Gripap1 (GRIP1-associated protein 1) in Rattus norvegicus

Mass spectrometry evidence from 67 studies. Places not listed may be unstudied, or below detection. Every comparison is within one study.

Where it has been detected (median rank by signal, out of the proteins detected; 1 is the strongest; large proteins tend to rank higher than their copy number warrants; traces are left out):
• neurointermediate lobe of pituitary — rank 480 of 7400 (2 studies, 330 to 620)
• medial prefrontal cortex — rank 630 of 4500 (1 study)
• visual cortex — rank 430 of 1900 (1 study)
• lateral septum — rank 690 of 3800 (1 study)
• INS-1 cells — rank 860 of 5000 (1 study)
• medial amygdala — rank 860 of 4500 (1 study)
• hippocampus — rank 890 of 4400 (9 studies, middle half 740 to 1200)
• cortical neurons — rank 1000 of 4700 (1 study)
• spinal cord — rank 1100 of 5500 (4 studies, 680 to 1800)
• frontal cortex — rank 1200 of 5800 (2 studies, 930 to 1500)
• INS-1 832/13 cells — rank 940 of 3200 (1 study)
• INS-1E cells — rank 1400 of 6300 (2 studies, 1200 to 1500)
• neocortex — rank 1000 of 3300 (1 study)
• PC12 cells — rank 1200 of 3600 (3 studies, 530 to 2100)
• heart — rank 1400 of 4000 (7 studies, 180 to 2500)
• oligodendrocyte precursor cells — rank 1300 of 3400 (1 study)
• brain — rank 1300 of 3300 (8 studies, middle half 1100 to 1900)
• right atrium — rank 1700 of 5700 (1 study)
• left ventricle — rank 1700 of 5400 (1 study)
• left atrium — rank 1800 of 5600 (1 study)
• primitive heart tube — rank 2000 of 7100 (1 study)
• right ventricle — rank 1900 of 5300 (1 study)
• spleen — rank 1300 of 2600 (1 study)
• cerebellum molecular layer — rank 1900 of 5100 (1 study)
• nucleus accumbens — rank 2100 of 5900 (2 studies, 640 to 3500)
• heart primordium — rank 2300 of 7200 (1 study)
• cultured neuronal cells — rank 2200 of 6300 (1 study)
• cardiomyocytes — rank 1900 of 4700 (2 studies, 1800 to 2000)
• heart ventricle — rank 1300 of 2100 (1 study)
• cerebral cortex — rank 1800 of 3900 (1 study)
• liver — rank 2000 of 4400 (4 studies, 1500 to 3400)
• NR8383 cells — rank 2400 of 6000 (1 study)
• heart left ventricle — rank 1800 of 3300 (2 studies, 1500 to 2200)
• trigeminal ganglion — rank 2300 of 4800 (1 study)
• cerebellar white matter — rank 2300 of 4900 (1 study)
• R28 cells — rank 2200 of 4200 (1 study)
• kidney — rank 2700 of 6200 (4 studies, 2000 to 3300)
• kidney tubules — rank 3000 of 5900 (1 study)
• lung — rank 3000 of 5100 (3 studies, 1700 to 3200)
• glomerulus — rank 3500 of 6200 (1 study)
• submandibular gland — rank 3200 of 4700 (1 study)
• testis — rank 3800 of 5600 (1 study)
• bone marrow mesenchymal stromal cells — rank 4700 of 7300 (1 study)

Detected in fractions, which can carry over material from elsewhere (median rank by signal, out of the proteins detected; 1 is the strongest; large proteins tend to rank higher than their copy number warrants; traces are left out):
• frontal cortex, synaptosomes — rank 760 of 6700 (1 study)
• INS-1E cells, cytoplasm — rank 830 of 6800 (1 study)
• hippocampus, synaptoneurosomes — rank 950 of 3800 (1 study)

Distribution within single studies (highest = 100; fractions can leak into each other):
• fractions of INS-1E cells: cytoplasm 100, whole 36, nucleus 12, membranes 4

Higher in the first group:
• 7-day myotubes vs undifferentiated myoblasts, in membrane-enriched fraction of rat L6 myoblast cell line differentiated into myotubes: 1.3x (n=3)

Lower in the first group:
• cryoapplication spinal cord injury site vs intact (15 h), in spinal cord of adult Sprague-Dawley rats: 1.5x (n=2)

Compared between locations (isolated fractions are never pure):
• cytoplasm vs total lysate, in Rattus norvegicus INS-1E cells: 1.9x higher (n=3)
• membrane fraction vs total lysate, in Rattus norvegicus INS-1E cells: 11x lower (n=3)
• nucleus vs total lysate, in Rattus norvegicus INS-1E cells: 3.1x lower (n=3)
• liver vs brain, in Rattus norvegicus: 4.8x lower (n=8, technical repeats)

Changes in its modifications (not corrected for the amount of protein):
• S661 phosphorylation (Q9JHZ4): aripiprazole vs untreated, in differentiated rat L6 myotubes: 1.5x higher (n=4)
• S662 phosphorylation (Q9JHZ4): aripiprazole vs untreated, in differentiated rat L6 myotubes: 1.6x higher (n=4)
• S662 phosphorylation (Q9JHZ4): hyperosmotic stress vs untreated, in differentiated rat L6 myotubes: 4x lower (n=3)
• S665 phosphorylation (Q9JHZ4): aripiprazole vs untreated, in differentiated rat L6 myotubes: 1.7x higher (n=4)
• S665 phosphorylation (Q9JHZ4): hyperosmotic stress vs untreated, in differentiated rat L6 myotubes: 3.9x lower (n=3)
• S684 phosphorylation (Q9JHZ4): hyperosmotic stress vs untreated, in differentiated rat L6 myotubes: 6.8x lower (n=3)